# Snrnp40, U5 small nuclear ribonucleoprotein 40 kDa protein, Rattus norvegicus

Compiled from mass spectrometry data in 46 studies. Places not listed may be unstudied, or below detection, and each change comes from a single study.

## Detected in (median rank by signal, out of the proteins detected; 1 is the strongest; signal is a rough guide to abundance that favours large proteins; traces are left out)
* heart primordium [#760 of 7200 (1 study)]
* thymus [#660 of 3800 (1 study)]
* atrial cardiomyocytes [#730 of 4400 (1 study)]
* primitive heart tube [#960 of 7100 (1 study)]
* R28 cells [#940 of 4200 (1 study)]
* astrocytes [#980 of 3700 (1 study)]
* bone marrow mesenchymal stromal cells [#1400 of 7300 (1 study)]
* INS-1 cells [#1300 of 5000 (1 study)]
* INS-1E cells [#1900 of 10000 (1 study)]
* NR8383 cells [#1700 of 6000 (1 study)]
* biotube graft [#990 of 1600 (1 study)]
* glomerulus [#2000 of 6200 (1 study)]
* lung [#2300 of 7600 (2 studies, 1800 to 2800)]
* submandibular gland [#1800 of 4700 (1 study)]
* ovary [#1400 of 2400 (1 study)]
* cardiomyocytes [#2100 of 5500 (1 study)]
* testis [#1900 of 4400 (2 studies)]
* PC12 cells [#1800 of 3600 (1 study)]
* kidney tubules [#2400 of 5900 (1 study)]
* nucleus accumbens [#2600 of 5900 (2 studies, 2100 to 3100)]
* RCS cells [#2000 of 3400 (1 study)]
* kidney [#3000 of 7300 (3 studies, 2600 to 4000)]
* oligodendrocyte precursor cells [#2100 of 3400 (1 study)]
* cultured neuronal cells [#2800 of 6300 (1 study)]
* spinal cord [#2900 of 6700 (2 studies, 2800 to 3000)]
* liver [#2300 of 4100 (5 studies, 2100 to 2500)]
* spermatids [#2300 of 4200 (1 study)]
* Sertoli cells [#2400 of 4400 (1 study)]
* hippocampus [#2900 of 5600 (5 studies, 2700 to 4100)]
* right atrium [#2900 of 5700 (1 study)]
* left atrium [#3000 of 5600 (1 study)]
* spermatocytes [#2600 of 4300 (1 study)]
* cortical neurons [#2700 of 4700 (1 study)]
* medial amygdala [#2800 of 4500 (1 study)]
* heart [#3300 of 6500 (2 studies, 2600 to 4100)]
* frontal cortex [#3100 of 4800 (1 study)]
* left ventricle [#3400 of 5400 (1 study)]
* neurointermediate lobe of pituitary [#4100 of 7400 (2 studies, 3600 to 4500)]
* right ventricle [#3500 of 5300 (1 study)]

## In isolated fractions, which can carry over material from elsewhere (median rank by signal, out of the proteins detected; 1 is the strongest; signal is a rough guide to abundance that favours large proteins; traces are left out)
* forebrain, nucleus [#150 of 850 (1 study)]
* INS-1E cells, nucleus [#500 of 9300 (1 study)]
* liver, microsomes [#1500 of 5400 (1 study)]
* INS-1E cells, membranes [#2300 of 9300 (1 study)]

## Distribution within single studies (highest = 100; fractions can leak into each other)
* testis 100, lung 51, kidney 49, skeletal muscle 47
* fractions of INS-1E cells: nucleus 100, whole 13, membranes 10, cytoplasm 1

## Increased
* membrane-enriched fraction of rat L6 myoblast cell line differentiated into myotubes | 7-day myotubes vs undifferentiated myoblasts | 1.5-fold (n=3)

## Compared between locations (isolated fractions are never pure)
* Rattus norvegicus INS-1E cells | cytoplasm vs total lysate | 11-fold lower (n=3)
* Rattus norvegicus INS-1E cells | membrane fraction vs total lysate | 1.7-fold lower (n=3)
* Rattus norvegicus INS-1E cells | nucleus vs total lysate | 7.3-fold higher (n=3)
* Rattus norvegicus | testis vs kidney | 2.1-fold higher (n=4)